Escherichia coli grcA Autonomous glycyl radical cofactor

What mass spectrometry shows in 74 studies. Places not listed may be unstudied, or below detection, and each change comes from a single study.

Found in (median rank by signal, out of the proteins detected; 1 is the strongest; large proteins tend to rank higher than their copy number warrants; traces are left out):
- cultured cells (Escherichia coli with Escherichia phage hildybeyeler); no. 71 of 2400 (1 study)
- adhered cells; no. 71 of 1000 (1 study)
- cultured cells; no. 130 of 1600 (59 studies, middle half 36 to 290)
- cultured cells (Escherichia coli with Eggerthella lenta); no. 220 of 1300 (1 study)
- biofilm; no. 280 of 2100 (2 studies, 200 to 350)
- cultured cells (Escherichia coli with Escherichia virus T7); no. 540 of 2700 (1 study)
- SNU-C5 cells (Homo sapiens with Escherichia coli); no. 3400 of 9100 (1 study)

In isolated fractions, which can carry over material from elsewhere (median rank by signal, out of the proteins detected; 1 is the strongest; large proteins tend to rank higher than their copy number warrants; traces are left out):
- cultured cells, Tris-soluble fraction; no. 3 of 830 (1 study)
- cultured cells, insoluble fraction; no. 36 of 1500 (4 studies, 26 to 100)
- cultured cells, soluble fraction; no. 57 of 2100 (1 study)
- cultured cells, soluble high molecular weight fraction; no. 110 of 1800 (1 study)
- cultured cells, inclusion bodies; no. 96 of 1100 (1 study)
- cultured cells, biomineralized gold nanoparticles; no. 54 of 230 (1 study)
- cultured cells, ribosomes; no. 92 of 660 (1 study)
- culture medium (Escherichia phage lambda with Escherichia coli); no. 230 of 1500 (1 study)
- cultured cells, Tris/Triton X-100-soluble fraction; no. 180 of 820 (1 study)
- cultured cells, protein aggregates; no. 310 of 2400 (1 study)

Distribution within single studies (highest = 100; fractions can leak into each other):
- fractions of cultured cells: Tris-soluble fraction 100, Tris/Triton X-100-soluble fraction 8, Tris/SDS-soluble fraction 1

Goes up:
- Escherichia coli cells | pta mutant vs wild type | 6-fold (n=3)
- Escherichia coli K-12 MG1655 cells grown in MOPS glucose minimal medium | aerobic vs anaerobic growth, wild type | 1.6-fold (n=3)
- Escherichia coli K-12 DH5α cells grown in M9LB medium | exponential phase vs lag phase | 1.7-fold (n=3)
- Escherichia coli K-12 DH5α cells grown in M9LB medium | early stationary phase vs exponential phase | 7.7-fold (n=3)
- OOPS interphase (protein-RNA adducts) from UV-cross-linked Escherichia coli K-12 DH5α cells grown in M9LB medium | exponential phase vs lag phase | 4.4-fold (n=3)
- OOPS interphase (protein-RNA adducts) from UV-cross-linked Escherichia coli K-12 DH5α cells grown in M9LB medium | early stationary phase vs exponential phase | 3-fold (n=3)
- Escherichia coli K-12 MG1655 cells grown in Gutnick minimal medium and nitrogen-starved for 24 h | hfq deletion vs wild type | 2.7-fold (n=3)
- Escherichia coli ATCC 25922 grown to early stationary phase in Mueller-Hinton broth | nitroxoline-resistant mutant M7 vs wild type | 1.9-fold (n=4)
- Escherichia coli BW25113 cells grown anaerobically in LB with nitrate | 2,2'-dipyridyl (iron chelation) vs no chelator, in tusA deletion | 2.4-fold (n=3)
- Escherichia coli K-12 MG1655 cultures in minimal medium | 0.95 mM glyphosate added at 4 h (acute) vs vehicle control | 1.6-fold (n=3)
- Escherichia coli BW25113 cells grown in M9 minimal medium | glucose plus casamino acids vs glucose only, wild type | 1.7-fold (n=3)
- Escherichia coli BW25113 cells grown in M9 minimal medium | glucose plus casamino acids vs glucose only, argR deletion | 1.7-fold (n=3)
- engineered E. coli strain MX203 cultures | 0.5 mM IPTG vs no IPTG, phaB plasmid | 1.6-fold (n=3)
- human SNU-C5 colorectal cancer cells | EPEC-0 infection (2 h) vs uninfected | 19-fold (n=2)
- human SNU-C5 colorectal cancer cells | EPEC-1 infection (2 h) vs uninfected | 79-fold (n=2)
- human SNU-C5 colorectal cancer cells | EPEC-2 infection (2 h) vs uninfected | 82-fold (n=2)
- human SNU-C5 colorectal cancer cells | EPEC-1 TirAA infection (2 h) vs uninfected | 110-fold (n=2)

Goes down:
- Escherichia coli K-12 MG1655 cells | L31 deletion vs wild type | 7-fold (n=3)
- Escherichia coli MG1655 cells grown in LB | dnaKJ deletion vs wild type | 2.7-fold (n=2)
- Escherichia coli MG1655 cells grown in LB | dnaKJ and lon deletion vs wild type | 2.3-fold (n=2)
- Escherichia coli BW25113 cultures carrying the pMW118 vector | CP4-57 prophage deletion vs wild type, both with pMW118 vector | 5.5-fold (n=3)
- Escherichia coli BW25113 cultures carrying the pMW118 vector | ssrA deletion vs wild type, both with pMW118 vector | 3-fold (n=3)
- Escherichia coli MG1655 cultures | CP4-57 prophage deletion vs wild type, mid-log in LB | 2.4-fold (n=3)
- Escherichia coli MG1655 cultures | ssrA deletion vs wild type, mid-log in LB | 2.2-fold (n=3)
- Escherichia coli K-12 cells | editing-deficient IleRS vs wild-type IleRS, both with clpB deletion and norvaline added | 1.9-fold (n=4)
- Escherichia coli K-12 cells | valine added vs no addition, editing-deficient IleRS with clpB deletion | 1.8-fold (n=4)
- Escherichia coli K-12 cells | norvaline added vs no addition, editing-deficient IleRS with clpB deletion | 2.1-fold (n=4)
- Escherichia coli K-12 cells | valine added vs no addition, editing-deficient IleRS | 1.7-fold (n=4)
- Escherichia coli K-12 cells | norvaline added vs no addition, editing-deficient IleRS | 1.7-fold (n=4)
- Escherichia coli BW25113 total proteome | combined ettA, uup, yheS and ybiT deletion vs wild type | 2.9-fold (n=2)
- Escherichia coli clinical strain MS14384 cells | human serum vs RPMI medium, 2 h | 1.7-fold (n=6)
- Escherichia coli clinical strain MS14387 cells | human serum vs RPMI medium, 2 h | 1.5-fold (n=6)
- uropathogenic Escherichia coli CFT073 cells grown in MOPS glucose minimal medium | aerobic vs anaerobic growth, wild type | 1.5-fold (n=3)
- Escherichia coli K-12 MG1655 cells grown in MOPS glucose minimal medium | fur deletion vs wild type, aerobic growth | 4.2-fold (n=3)
- Escherichia coli K-12 cells growing in LB | 90 min outgrowth vs stationary phase (0 min) | 1.7-fold (n=2)
- Escherichia coli K-12 cultures grown in LB | carbon starvation (4 h in M9 salts without carbon) vs exponential growth in LB | 4.5-fold (n=2)
- OOPS interphase (protein-RNA adducts) from UV-cross-linked Escherichia coli cells | RNase digestion vs no RNase | 4.7-fold (n=4)
- Escherichia coli ATCC 25922 cultures in LB medium | recA deletion vs wild type, both treated with ciprofloxacin | 3.8-fold (n=6)
- Escherichia coli clinical isolate FI14 cultures in LB medium | recA deletion vs wild type, both treated with ciprofloxacin | 3.3-fold (n=6)
- engineered formatotrophic Escherichia coli K4 strains carrying the mevalonate pathway plasmid | K4M* strain vs K4e parental strain, during mevalonate production | 3.6-fold (n=4)
- engineered formatotrophic Escherichia coli K4 strains carrying the mevalonate pathway plasmid | evolved K4Me1 vs K4e parental strain, during mevalonate production | 2.1-fold (n=4)
- engineered formatotrophic Escherichia coli K4 strains carrying the mevalonate pathway plasmid | evolved K4Me2 vs K4e parental strain, during mevalonate production | 1.7-fold (n=4)
- engineered formatotrophic Escherichia coli K4 strains | K4M* strain vs K4e parental strain | 1.5-fold (n=3)
- soluble fraction of E. coli delta metC cells grown in minimal medium to stationary phase | Resc4 expression vs natural metC expression | 4.2-fold (n=3)

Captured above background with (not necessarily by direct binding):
- anti-FLAG pull-downs from Escherichia coli K12 lysate with TEV elution | RpoB-SPA pull-down vs untagged K12 mock pull-down | 2.6-fold (n=3, technical repeats)

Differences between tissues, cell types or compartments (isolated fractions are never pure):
- Escherichia coli K-12 MG1655 cells grown in LB to early stationary phase | Tris/Triton X-100-soluble fraction vs Tris-soluble fraction | 8.6-fold lower (n=3)
- Escherichia coli K-12 MG1655 cells grown in LB to early stationary phase | Tris/SDS-soluble fraction vs Tris-soluble fraction | 68-fold lower (n=3)
- Escherichia coli cultured cells | outer membrane vesicles vs parent whole bacteria | 28-fold lower (n=3)